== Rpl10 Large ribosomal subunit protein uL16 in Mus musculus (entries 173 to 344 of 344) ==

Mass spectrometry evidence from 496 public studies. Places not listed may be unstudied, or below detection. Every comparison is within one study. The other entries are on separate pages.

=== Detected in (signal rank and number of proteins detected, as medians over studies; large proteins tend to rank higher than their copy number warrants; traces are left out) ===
- cortical neurons (Mus musculus with West Nile virus) | #1200 of 4800 (1 study)
- colon enterocytes | #680 of 1500 (1 study)
- hematopoietic stem cells | #700 of 1500 (3 studies, 270 to 780)
- sciatic nerve | #1400 of 6400 (3 studies, 1200 to 2500)
- blood basophils | #1100 of 3700 (1 study)
- sperm | #1200 of 4200 (3 studies, 1200 to 1600)
- lacrimal gland | #730 of 1500 (1 study)
- tendon | #1100 of 3000 (2 studies, 880 to 1300)
- colon secretory progenitor cells | #680 of 1100 (1 study)
- blood plasma | #990 of 2400 (1 study)
- MII oocytes | #1600 of 5200 (2 studies, 690 to 2500)
- late 1-cell embryo | #1600 of 5200 (2 studies, 700 to 2500)
- inhibitory forebrain neurons | #1300 of 3800 (1 study)
- TtT/GF cells | #980 of 2000 (1 study)
- cecal contents (microbial community with Mus musculus) | #1100 of 1800 (1 study)
- late 2-cell embryo | #1800 of 5200 (2 studies, 770 to 2900)
- abscess interface (Mus musculus with Staphylococcus aureus) | #1200 of 2200 (1 study)
- subcutaneous adipose tissue | #2100 of 6200 (2 studies, 1900 to 2200)
- dorsal root ganglion macrophages | #1100 of 1900 (1 study)
- glomeruli | #2700 of 9700 (1 study)
- kidney cortex | #1200 of 1800 (1 study)
- visceral adipose tissue | #2200 of 6400 (2 studies, 2200 to 2300)
- superior mesenteric artery | #1400 of 2400 (1 study)
- kidney abscess (Mus musculus with Staphylococcus aureus) | #1400 of 2100 (1 study)
- astrocytes | #2600 of 6800 (2 studies, 2300 to 2900)
- nucleus pulposus | #2100 of 4300 (1 study)
- nucleus accumbens | #2700 of 5400 (1 study)

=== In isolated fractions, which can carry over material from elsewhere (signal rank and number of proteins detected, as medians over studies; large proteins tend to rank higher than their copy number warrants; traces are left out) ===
- embryonic stem cells, ribosome-associated proteins | #8 of 730 (1 study)
- macrophages, ribosomes | #17 of 1400 (1 study)
- embryonic stem cells, ribosome pellet | #14 of 730 (1 study)
- C2C12 cells, cytoplasm | #130 of 6900 (1 study)
- small intestinal epithelial cells, cytosol | #120 of 4900 (1 study)
- GT1-7 cells, light organelle pellet | #100 of 3500 (1 study)
- pluripotent stem cells, chromatin | #140 of 5600 (1 study)
- mesothelial cells, cytosol | #130 of 4200 (1 study)
- GT1-7 cells, mitochondria | #120 of 3400 (1 study)
- RAW264.7 osteoclast-like cells, extracellular vesicles | #49 of 610 (1 study)
- mesothelial cells, membranes | #160 of 6000 (1 study)
- cortical neurons, membranes | #110 of 2100 (1 study)
- bone marrow, cytoplasm | #210 of 7300 (1 study)
- hepatic stellate cells, cytosol | #160 of 3100 (1 study)
- liver, nuclear extract | #240 of 6500 (1 study)
- embryonic stem cells, mitotic chromosomes | #170 of 3100 (1 study)
- cancer-associated fibroblasts, culture medium | #180 of 3400 (1 study)
- pancreas, soluble fraction | #210 of 4000 (1 study)
- small intestinal epithelial cells, membranes | #280 of 6400 (1 study)
- MC3T3-E1 cells, matrix vesicles | #150 of 1600 (1 study)
- embryonic stem cells, cytosol | #220 of 3300 (1 study)
- brain microvessels, microvascular fragments | #360 of 9100 (1 study)
- bone marrow, membranes | #360 of 8500 (1 study)
- dermal microvascular endothelial cells, extracellular vesicles | #230 of 3300 (1 study)
- 4T1 cells, extracellular vesicles | #140 of 1100 (1 study)
- retina, membranes | #280 of 4200 (1 study)
- spinal cord, insoluble fraction | #270 of 3800 (1 study)
- stem cells, chromatin | #320 of 4300 (1 study)
- E0771 LM2 cells, plasma membrane | #280 of 3300 (1 study)
- cytotoxic T cells, extracellular vesicles | #190 of 1500 (1 study)
- brown adipocytes, mitochondria | #290 of 3200 (1 study)
- kidney, nuclear extract | #440 of 7200 (1 study)
- T-cell blasts, exosomes | #300 of 3100 (1 study)
- embryonic stem cells, nucleus | #390 of 4900 (2 studies, 140 to 640)
- K7M2 cells, extracellular vesicles | #150 of 700 (1 study)
- hepatic stellate cells, membranes | #360 of 3900 (1 study)
- liver, post-nuclear supernatant | #370 of 3800 (1 study)
- C2C12 cells, nucleus | #460 of 5800 (1 study)
- retina photoreceptor segments, photoreceptor segments | #340 of 3000 (1 study)
- liver, membranes | #360 of 3500 (1 study)
- brain endothelial cells, culture medium | #290 of 2000 (1 study)
- bone marrow neutrophils, neutrophil extracellular traps | #440 of 4600 (1 study)
- bone marrow-derived dendritic cells, phagosomes | #310 of 2300 (1 study)
- lung, nuclear extract | #570 of 7400 (1 study)
- T-cell blasts, T-cell immunological synaptosomes | #400 of 3300 (1 study)
- heart, decellularized extracellular matrix | #360 of 2600 (1 study)
- cerebral cortex, cytosol | #630 of 8200 (1 study)
- intestine, integral membranes | #320 of 1900 (1 study)
- MH-S cells, extracellular vesicles | #490 of 4300 (1 study)
- gonadal white adipocytes, culture medium | #650 of 6900 (1 study)
- liver, mitochondria | #390 of 2400 (3 studies, 230 to 690)
- retina outer nuclear layer, outer nuclear layer | #500 of 3200 (1 study)
- spleen, integral membranes | #420 of 2200 (1 study)
- hippocampus, cytosol | #820 of 7800 (1 study)
- cerebellum, synaptic membranes | #520 of 3000 (1 study)
- cultured cancer cell lines, extracellular vesicles | #350 of 1400 (1 study)
- brain endothelial cells, extracellular vesicles | #660 of 4900 (1 study)
- urinary bladder, integral membranes | #420 of 1800 (1 study)
- primary hepatocytes, insoluble fraction | #460 of 2200 (1 study)
- liver, cytoplasm | #800 of 6600 (1 study)
- kidney, integral membranes | #460 of 1700 (1 study)
- bone marrow neutrophils, neutrophil extracellular traps (Mus musculus with SFTS virus) | #720 of 4200 (1 study)
- hippocampus, autophagic vesicles | #480 of 1800 (1 study)
- heart left ventricle, soluble fraction | #700 of 3800 (1 study)
- skeletal muscle, insoluble fraction | #500 of 1800 (1 study)
- primary myoblasts, cytoplasm | #740 of 3800 (1 study)
- leptotene/zygotene spermatocytes, chromatin | #490 of 1700 (1 study)
- cerebral cortex, synaptosomes | #1100 of 8100 (1 study)
- prefrontal cortex, synaptic membranes | #710 of 3100 (1 study)
- lung, integral membranes | #620 of 2200 (1 study)
- hippocampus, synaptosomes | #1100 of 6600 (2 studies)
- tail tendon, soluble fraction | #710 of 2600 (1 study)
- lung, extracellular vesicles | #730 of 2600 (1 study)
- brown adipose tissue, mitochondria | #940 of 4300 (1 study)
- striatum, synaptic membranes | #830 of 3000 (1 study)
- gastrocnemius muscle, soluble fraction | #1000 of 4300 (1 study)
- brain, membranes | #1100 of 4600 (1 study)
- embryonic stem cells, chromatin | #1200 of 5400 (2 studies, 250 to 2200)
- striatum, synaptosomes | #1600 of 7800 (1 study)

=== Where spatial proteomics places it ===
- ribosome | kidney, liver, tibialis anterior muscle

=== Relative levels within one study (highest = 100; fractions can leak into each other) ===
- liver 100, kidney 46, brain 31
- blastocyst 100, morula 55, MII oocytes 28, 8-cell embryo 27, down to 4-cell embryo 20
- liver 100, kidney 52, brain 35
- bone marrow 100, spleen 80, large intestine 42, stomach 42, down to subcutaneous white adipose tissue 19
- dorsal root ganglion 100, paw skin 99, dorsal spinal cord 38, sciatic nerve 15
- fractions of neural stem cells: cytosol 100, whole 59, nucleus 32
- fractions of 4T1 cells: small extracellular vesicles 100, large extracellular vesicles 70, 2800 g pellet 66, blebbisomes 18

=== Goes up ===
- aorta arch of adult male Ldlr-/- mice; high-fat diet vs normal chow diet: 2-fold (n=5)
- primary B cells from mouse lymph nodes; activated vs naive: 1.9-fold (n=3)
- CD19+ B cells sorted from lymph nodes of adult C57BL/6 mice; LPS and IL-4 (24 h) vs naive: 1.8-fold (n=3)
- B cells purified from lymph nodes of adult C57BL/6 mice; anti-CD40 + IL-4 (40 h) vs naive: 2-fold (n=3)
- B cells purified from lymph nodes of adult C57BL/6 mice; anti-IgM (40 h) vs naive: 1.7-fold (n=3)
- B cells purified from lymph nodes of adult C57BL/6 mice; anti-IgM + anti-CD40 (40 h) vs naive: 1.8-fold (n=3)
- B cells purified from lymph nodes of adult C57BL/6 mice; anti-IgM + anti-CD40 + IL-4 (40 h) vs naive: 2.1-fold (n=3)
- B cells purified from lymph nodes of adult C57BL/6 mice; anti-IgM + IL-4 (40 h) vs naive: 2.2-fold (n=3)
- blastocysts from C57BL/6J female x PWK/PhJ male mice, cultured in vitro from 8-cell embryos vs full-grown oocytes of C57BL/6J female mice; blastocyst vs full-grown oocyte: 4.3-fold (n=2)
- single pre-implantation mouse embryos; CPT1 inhibitor vs none, both under mTOR inhibitor for 5 days: 1.7-fold (n=4)
- CD8+ T cells from wild-type mice; CD3/CD28 stimulation for 48 h vs not stimulated, Foxk1 knockout: 1.8-fold (n=4)
- corpus callosum of mice; lysolecithin lesion at 7 dpi vs no injection: 2-fold (n=4)
- mouse embryonic stem cells (E14TG2a) differentiated towards epiblast-like cells; 48 h of epiblast-like cell induction vs untreated: 1.5-fold (n=4)
- ribosome-associated proteins enriched by RAPIDASH from mouse E14 embryonic stem cells vs ribosome-containing sucrose cushion pellet from mouse E14 embryonic stem cells; RAPIDASH eluate vs sucrose cushion pellet: 1.7-fold (n=3)
- epiblast-like cells differentiated for 48 h from mouse J1 embryonic stem cells vs naive mouse J1 embryonic stem cells cultured in 2i/LIF; epiblast-like cells (48 h differentiation) vs naive embryonic stem cells, both wild type: 1.5-fold (n=3)
- medium conditioned for 24 h by gonadal white adipose tissue adipocytes from high-fat-diet-fed mice; medium from Atg7 knockout adipocytes vs medium from wild type adipocytes, both on high-fat diet: 1.7-fold (n=4)
- immortalized bone-marrow-derived macrophages from mice; Pam3CSK4 (100 ng/mL, 6 h) vs untreated: 1.6-fold (n=3)
- immortalized bone-marrow-derived macrophages from mice; transfected Kdo2-lipid A (1 ng/mL, 24 h) vs untreated: 1.5-fold (n=3)
- immortalized bone-marrow-derived macrophages from mice; Pam3CSK4 priming then transfected Kdo2-lipid A vs untreated: 1.5-fold (n=3)
- immortalized mouse macrophages (wild type); LPS (6 h) vs untreated: 1.5-fold (n=3)
- immortalized mouse macrophages with CRISPR MARCKS knockout; LPS (6 h) vs untreated, in MARCKS knockout cells: 1.7-fold (n=3)
- intestinal epithelial cells isolated from the colon of mice; wild-type Citrobacter rodentium infection vs uninfected: 1.3-fold (n=2)
- mitochondria isolated from liver of adult C3H/HeJ mice; DEN-induced tumor vs saline-treated liver: 1.5-fold (n=8)
- mitochondria isolated from liver of adult C3H/HeJ mice; DEN-induced tumor vs nontumor tissue of DEN-treated mice: 1.5-fold (n=9)
- CD11b-positive microglia isolated from cerebrum of mice; APP NL-G-F knock-in vs wild type, 12 months old: 1.5-fold (n=3)
- mouse oocytes and preimplantation embryos; morula vs 8-cell embryo: 1.8-fold (n=3)
- naive CD4+ T cells purified from spleens of mice; 24 h activation with anti-CD3/CD28 vs resting, young mice: 1.9-fold (n=3)
- paw skin (dermis and epidermis) of C57BL/6J mice; 14-week-old vs 4-week-old females: 1.6-fold (n=4)
- primary hepatocytes isolated from liver of adult male C57BL/6NTac mice and 2D-cultured vs liver of adult male C57BL/6NTac mice; 24 h 2D culture of primary hepatocytes vs whole liver: 2.4-fold (n=8)
- tears of adult female mice; corneal abrasion (18 h) vs basal, in Pax6+/+ mice: 1.6-fold (n=5)
- testes of adult mice; Mov10l1 conditional knockout vs littermate control: 1.9-fold (n=5)
- testis of six-week-old male C57 mice; NHWD870 (4 mg/kg, 3 weeks) vs untreated: 1.4-fold (n=3)

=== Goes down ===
- brain of C57BL/6J mice; 4 weeks vs 1 week of age: 1.6-fold (n=9)
- mouse embryonic fibroblasts and early iPSC colonies during reprogramming with Yamanaka factors; CYLD-deficient vs wild-type, day 3 of reprogramming: 1.8-fold (n=3)
- cytoplasmic fraction of livers from 3-month-old C57BL/6 mice; hepatocyte-specific Atg7 knockout vs control: 1.5-fold
- matrix vesicles isolated from extracellular matrix of MC3T3-E1 mouse osteoblast cultures; day 21 vs day 7 of osteogenic differentiation: 5.9-fold (n=3)

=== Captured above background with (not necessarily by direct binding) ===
- anti-KLF5 and control IgG immunoprecipitations from mouse E14 embryonic stem cells; KLF5 antibody pull-down vs IgG control: 12-fold (n=3)
- TRAP eluates from hearts of RiboTag mice; HA ribosome pull-down vs control without HA, sham surgery: 86-fold (n=4)
- TRAP eluates from hearts of RiboTag mice; HA ribosome pull-down vs control without HA, after transverse aortic constriction: 78-fold (n=4)
- immunoprecipitates from mouse olfactory bulb extract; anti-α1 IP vs anti-Gria2/3 control IP: 2.7-fold (n=4)
- anti-KLF5 and control IgG immunoprecipitations from mouse trophoblast stem cells; KLF5 antibody pull-down vs IgG control: 9.9-fold (n=3)

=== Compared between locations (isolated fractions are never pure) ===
- Mus musculus; brain capillary fraction vs whole brain lysate: 1.8-fold higher (n=4)
- Mus musculus synaptic membranes; cerebellum vs hippocampus, males: 1.9-fold higher (n=4)
- Mus musculus; dorsal spinal cord vs dorsal root ganglia: 2.5-fold lower (n=6)
- Mus musculus; kidney vs brain: 1.5-fold higher (n=2)
- Mus musculus nuclear extract; kidney vs liver, ZT4: 1.7-fold lower (n=3)
- Mus musculus nuclear extract; kidney vs liver, ZT7: 2.8-fold lower (n=3)
- Mus musculus; liver vs brain: 3.2-fold higher (n=2)
- Mus musculus; liver vs brain: 2.8-fold higher (n=2)
- Mus musculus nuclear extract; lung vs liver, ZT7: 5.8-fold lower (n=3)
- Mus musculus nuclear extract; lung vs liver, ZT10: 4-fold lower (n=3)
- mouse neural stem cells; nucleus vs whole cell input: 1.8-fold lower (n=4)
- mouse neural stem cells; nucleus vs cytosol: 3.2-fold lower (n=4)
- Mus musculus; outer nuclear layer vs photoreceptor segments, in control mice: 1.8-fold lower (n=6)
- Mus musculus T-cell blasts; TIS vs parental cell lysate: 1.8-fold lower (n=3)
- Mus musculus T-cell blasts; TIS vs parental cell lysate: 1.5-fold higher (n=3)

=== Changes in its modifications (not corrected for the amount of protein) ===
- Y57 phosphotyrosine (Q6ZWV3): mouse NMuMG mammary epithelial cells stably expressing the indicated construct; Fgfr2 lacking exon 18 vs full-length Fgfr2: quantified only in Fgfr2-dE18 (n=3)